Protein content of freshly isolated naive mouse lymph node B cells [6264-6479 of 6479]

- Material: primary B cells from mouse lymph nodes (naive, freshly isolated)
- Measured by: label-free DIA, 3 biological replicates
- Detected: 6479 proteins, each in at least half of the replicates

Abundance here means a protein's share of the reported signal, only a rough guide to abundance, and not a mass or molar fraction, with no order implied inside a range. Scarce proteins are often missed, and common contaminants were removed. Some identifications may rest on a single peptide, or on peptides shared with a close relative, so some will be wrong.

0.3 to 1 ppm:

| gene name | protein |
| --- | --- |
| Abca1 | Phospholipid-transporting ATPase ABCA1 |
| Atf6b | Cyclic AMP-dependent transcription factor ATF-6 beta |
| Atg13 | Autophagy-related protein 13 |
| Ccdc91 | Coiled-coil domain-containing protein 91 |
| Cdca7 | Cell division cycle-associated protein 7 |
| Celf6/Celf3 | CUGBP Elav-like family member 6 |
| Chchd7 | Coiled-coil-helix-coiled-coil-helix domain-containing protein 7 |
| Cibar2 | CBY1-interacting BAR domain-containing protein 2 |
| Clec2i | C-type lectin domain family 2 member I |
| Clk4 | Dual specificity protein kinase CLK4 |
| Coa5 | Cytochrome c oxidase assembly factor 5 |
| Desi1 | Desumoylating isopeptidase 1 |
| Dnajc16 | DnaJ homolog subfamily C member 16 |
| Dop1a | Protein DOP1A |
| E4f1 | Transcription factor E4F1 |
| Eef2kmt | Protein-lysine N-methyltransferase EEF2KMT |
| Eif4ebp2 | Eukaryotic translation initiation factor 4E-binding protein 2 |
| Eml6 | Echinoderm microtubule-associated protein-like 6 |
| Faap100 | Fanconi anemia core complex-associated protein 100 |
| Fbxl6 | F-box/LRR-repeat protein 6 |
| Fga | Fibrinogen alpha chain |
| Golm1 | Golgi membrane protein 1 |
| Gpr180 | Integral membrane protein GPR180 |
| Ighv1-84 | Immunoglobulin heavy variable 1-84 |
| Ip6k1 | Inositol hexakisphosphate kinase 1 |
| Isoc2b | Isochorismatase domain-containing protein 2B |
| Itm2b | Integral membrane protein 2B |
| Kif16b | Kinesin-like protein KIF16B |
| Lyrm7 | Complex III assembly factor LYRM7 |
| Marchf1 | E3 ubiquitin-protein ligase MARCHF1 |
| Med26 | Mediator of RNA polymerase II transcription subunit 26 |
| Mettl18 | Histidine protein methyltransferase 1 homolog |
| Minpp1 | Multiple inositol polyphosphate phosphatase 1 |
| Mllt3 | Protein AF-9 |
| Mob3c | MOB kinase activator 3C |
| N4bp2l1 | NEDD4-binding protein 2-like 1 |
| Natd1 | Protein NATD1 |
| Ndufaf8 | NADH dehydrogenase [ubiquinone] 1 alpha subcomplex assembly factor 8 |
| Ngrn | Neugrin |
| Nudt13 | NAD(P)H pyrophosphatase NUDT13, mitochondrial |
| Nudt4 | Diphosphoinositol polyphosphate phosphohydrolase 2 |
| Nudt6 | Nucleoside diphosphate-linked moiety X motif 6 |
| Ormdl3 | ORM1-like protein 3 |
| Otulinl | Inactive ubiquitin thioesterase OTULINL |
| P01670 | Ig kappa chain V-III region PC 6684 |
| Peds1 | Plasmanylethanolamine desaturase 1 |
| Plk4 | Serine/threonine-protein kinase PLK4 |
| Q91WE4 | UPF0729 protein C18orf32 homolog |
| Q9CWB7 | Glutaredoxin-like protein C5orf63 homolog |
| Q9CX25 | Uncharacterized protein C10orf143 homolog |
| Rbm12b1 | RNA-binding protein 12B-A |
| Rexo1 | RNA exonuclease 1 homolog |
| Rmi1 | RecQ-mediated genome instability protein 1 |
| Sdhaf4 | Succinate dehydrogenase assembly factor 4, mitochondrial |
| Sesn2 | Sestrin-2 |
| Shfl | Shiftless antiviral inhibitor of ribosomal frameshifting protein homolog |
| Smim26 | Q3Gene model 561, (NCBI) |
| Sntb2 | Beta-2-syntrophin |
| Tax1bp3 | Tax1-binding protein 3 |
| Tfdp1 | Transcription factor Dp-1 |
| Tfdp2 | Transcription factor Dp-2 |
| Tgoln1 | Trans-Golgi network integral membrane protein 1 |
| Tmem135 | Transmembrane protein 135 |
| Tmem94 | Transmembrane protein 94 |
| Uqcc5 | Ubiquinol-cytochrome c reductase complex assembly factor 5 |
| Usp22 | Ubiquitin carboxyl-terminal hydrolase 22 |
| Vhl | von Hippel-Lindau disease tumor suppressor |
| Wdsub1 | WD repeat, SAM and U-box domain-containing protein 1 |
| Xylt1 | Xylosyltransferase 1 |
| Zdhhc17 | Palmitoyltransferase ZDHHC17 |
| Zfand3 | AN1-type zinc finger protein 3 |
| Zkscan8 | A0A286Zinc finger with KRAB and SCAN domains 8 |

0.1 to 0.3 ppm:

| gene name | protein name |
| --- | --- |
| Abl2 | Tyrosine-protein kinase ABL2 |
| Adrb2 | Beta-2 adrenergic receptor |
| Ankrd49 | Ankyrin repeat domain-containing protein 49 |
| Ankrd52 | Serine/threonine-protein phosphatase 6 regulatory ankyrin repeat subunit C |
| Antkmt | Adenine nucleotide translocase lysine N-methyltransferase |
| Arf2 | ADP-ribosylation factor 2 |
| Atp1a4 | Sodium/potassium-transporting ATPase subunit alpha-4 |
| B4galt7 | Beta-1,4-galactosyltransferase 7 |
| C2cd3 | C2 domain-containing protein 3 |
| C8b | Complement component C8 beta chain |
| C9orf72 | Guanine nucleotide exchange factor C9orf72 homolog |
| Capn15 | Calpain-15 |
| Casp8ap2 | CASP8-associated protein 2 |
| Ccdc158 | Coiled-coil domain-containing protein 158 |
| Cdk5rap1 | Mitochondrial tRNA methylthiotransferase CDK5RAP1 |
| Cenpl | Centromere protein L |
| Cenpp | Centromere protein P |
| Chd9 | Chromodomain-helicase-DNA-binding protein 9 |
| Cinp | Cyclin-dependent kinase 2-interacting protein |
| Col4a5 | Q63Col4a5 protein |
| Ctsl | Procathepsin L |
| Cuedc2 | CUE domain-containing protein 2 |
| Ddx11 | ATP-dependent DNA helicase DDX11 |
| Des | Desmin |
| Dhcr24 | Delta(24)-sterol reductase |
| Dhrsx | Polyprenol dehydrogenase |
| Dhx32 | Putative pre-mRNA-splicing factor ATP-dependent RNA helicase DHX32 |
| Dolk | Dolichol kinase |
| Ecm1 | Extracellular matrix protein 1 |
| Ell3 | RNA polymerase II elongation factor ELL3 |
| Fabp4 | Fatty acid-binding protein, adipocyte |
| Fbh1 | F-box DNA helicase 1 |
| Galnt6 | Polypeptide N-acetylgalactosaminyltransferase 6 |
| Glce | D-glucuronyl C5-epimerase |
| Glipr1 | Glioma pathogenesis-related protein 1 |
| Gprasp1 | G-protein coupled receptor-associated sorting protein 1 |
| Hdhd3 | Haloacid dehalogenase-like hydrolase domain-containing protein 3 |
| Herpud2 | Homocysteine-responsive endoplasmic reticulum-resident ubiquitin-like domain member 2 protein |
| Hmbox1 | Homeobox-containing protein 1 |
| Iap | IgE-binding protein |
| Itih1 | Inter-alpha-trypsin inhibitor heavy chain H1 |
| Junb | Transcription factor JunB |
| Kctd18 | Q6Kctd18 protein |
| Kmt2c | Histone-lysine N-methyltransferase 2C |
| Lcat | Phosphatidylcholine-sterol acyltransferase |
| Ldb1 | LIM domain-binding protein 1 |
| Ldhb | L-lactate dehydrogenase B chain |
| Lrsam1 | E3 ubiquitin-protein ligase LRSAM1 |
| Matk | Megakaryocyte-associated tyrosine-protein kinase |
| Mreg | Melanoregulin |
| Mtf1 | Metal regulatory transcription factor 1 |
| Mthfr | Methylenetetrahydrofolate reductase (NADPH) |
| Mttp | Microsomal triglyceride transfer protein large subunit |
| Mutyh | Adenine DNA glycosylase |
| Naif1 | Nuclear apoptosis-inducing factor 1 |
| Nfat5 | Nuclear factor of activated T-cells 5 |
| Oasl2 | 2'-5'-oligoadenylate synthase-like protein 2 |
| Pacrgl | PACRG-like protein |
| Phldb3 | E9Pleckstrin homology like domain, family B, member 3 |
| Pigm | GPI alpha-1,4-mannosyltransferase I, catalytic subunit |
| Pirb | Paired immunoglobulin-like receptor B |
| Pkib | cAMP-dependent protein kinase inhibitor beta |
| Pla2g12a | Group XIIA secretory phospholipase A2 |
| Plxnc1 | Plexin-C1 |
| Polk | DNA polymerase kappa |
| Prkra | Interferon-inducible double-stranded RNA-dependent protein kinase activator A |
| Ptpn22 | Tyrosine-protein phosphatase non-receptor type 22 |
| Pxmp4 | Peroxisomal membrane protein 4 |
| Q3TEI4 | Uncharacterized protein C15orf39 homolog |
| Q8R092 | Protein C1orf43 homolog |
| Ralbp1 | RalA-binding protein 1 |
| Rasgef1b | Ras-GEF domain-containing family member 1B |
| Rcor3 | REST corepressor 3 |
| Rit1 | GTP-binding protein Rit1 |
| Rnasel | 2-5A-dependent ribonuclease |
| Rnf130 | E3 ubiquitin-protein ligase RNF130 |
| S100a10 | Protein S100-A10 |
| Sdhaf2 | Succinate dehydrogenase assembly factor 2, mitochondrial |
| Serpina1d | Alpha-1-antitrypsin 1-4 |
| Sfxn5 | Sideroflexin-5 |
| Sik2 | Serine/threonine-protein kinase SIK2 |
| Slc12a2 | Solute carrier family 12 member 2 |
| Slc17a5 | Sialin |
| Slc25a42 | Mitochondrial coenzyme A transporter SLC25A42 |
| Slc26a2 | Sulfate transporter |
| Slc35c2 | Solute carrier family 35 member C2 |
| Slc39a10 | Zinc transporter ZIP10 |
| Slc41a3 | Solute carrier family 41 member 3 |
| Slc6a6 | Sodium- and chloride-dependent taurine transporter |
| Slfn1 | Schlafen family member 1 |
| Smim12 | Small integral membrane protein 12 |
| Suv39h2 | Histone-lysine N-methyltransferase SUV39H2 |
| Timeless | Protein timeless homolog |
| Timm8a1 | Mitochondrial import inner membrane translocase subunit Tim8 A |
| Tmed3 | Transmembrane emp24 domain-containing protein 3 |
| Tmem131 | Transmembrane protein 131 |
| Tmem41a | Transmembrane protein 41A |
| Trim11 | E3 ubiquitin-protein ligase TRIM11 |
| Trim7 | E3 ubiquitin-protein ligase TRIM7 |
| Trio | Triple functional domain protein |
| Trub2 | Pseudouridylate synthase TRUB2, mitochondrial |
| Tvp23b | Golgi apparatus membrane protein TVP23 homolog B |
| Uhrf1 | E3 ubiquitin-protein ligase UHRF1 |
| Urm1 | Ubiquitin-related modifier 1 |
| Usp18 | Ubl carboxyl-terminal hydrolase 18 |
| Zfp64 | Zinc finger protein 64 |
| Zfyve16 | Zinc finger FYVE domain-containing protein 16 |
| Znf260 | Zinc finger protein 260 |
| Znf281 | Zinc finger protein 281 |
| Znf526 | Zinc finger protein 526 |

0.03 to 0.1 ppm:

| gene | name |
| --- | --- |
| Alkbh2 | DNA oxidative demethylase ALKBH2 |
| Arhgef3 | Rho guanine nucleotide exchange factor 3 |
| Armc5 | Armadillo repeat-containing protein 5 |
| Asnsd1 | Asparagine synthetase domain-containing protein 1 |
| Bhmt | Betaine--homocysteine S-methyltransferase 1 |
| Clec12a | C-type lectin domain family 12 member A |
| Dhdds | Dehydrodolichyl diphosphate synthase complex subunit Dhdds |
| Dip2a | Disco-interacting protein 2 homolog A |
| Edaradd | Ectodysplasin-A receptor-associated adapter protein |
| Ercc5 | DNA excision repair protein ERCC-5 |
| Fam193b | Protein FAM193B |
| Gipc3 | PDZ domain-containing protein GIPC3 |
| Gstcd | Glutathione S-transferase C-terminal domain-containing protein |
| Irgc | Interferon-inducible GTPase 5 |
| Lrrc75a | Leucine-rich repeat-containing protein 75A |
| Mapkbp1 | Mitogen-activated protein kinase-binding protein 1 |
| Pmf1 | Polyamine-modulated factor 1 |
| Pnkd | Probable thioesterase PNKD |
| Q8C3W1 | Uncharacterized protein C1orf198 homolog |
| Rnf168 | E3 ubiquitin-protein ligase RNF168 |
| Slc43a2 | Large neutral amino acids transporter small subunit 4 |
| Slc48a1 | Heme transporter HRG1 |
| Slc9c1 | Solute carrier family 9 member C1 |
| Tfap4 | Q8BHLH domain-containing protein |
| Tysnd1 | Peroxisomal leader peptide-processing protease |
| Ulk1 | Serine/threonine-protein kinase ULK1 |
| Zfp14/Zfp82 | Zinc finger protein 14 |
| Zfp2 | Zinc finger protein ZFP2 |
| Znf518a | Zinc finger protein 518A |
| Zup1 | Zinc finger-containing ubiquitin peptidase 1 |

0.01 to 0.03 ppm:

| gene name | description |
| --- | --- |
| Cers6 | Ceramide synthase 6 |
| Hyls1 | Centriolar and ciliogenesis-associated protein HYLS1 |
| Irf7 | Interferon regulatory factor 7 |
| Pde4dip | Myomegalin |